## Annexin (anxa1b) in Danio rerio [B8JLZ3]

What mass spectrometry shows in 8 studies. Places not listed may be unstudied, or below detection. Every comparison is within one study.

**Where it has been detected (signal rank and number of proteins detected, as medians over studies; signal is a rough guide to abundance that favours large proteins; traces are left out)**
- sperm  no. 350 of 4700 (1 study)
- embryo  no. 380 of 1500 (1 study)
- larva  no. 950 of 6000 (1 study)
- larval trunk  no. 1000 of 5700 (1 study)
- eye  no. 840 of 2700 (1 study)
- atrium  no. 1600 of 5300 (1 study)
- endothelial cells  no. 1100 of 2000 (1 study)
- ventricle  no. 2900 of 5000 (1 study)

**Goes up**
- deyolked whole zebrafish larvae; eif2b3 knockout vs wild type: 1.4x (n=3)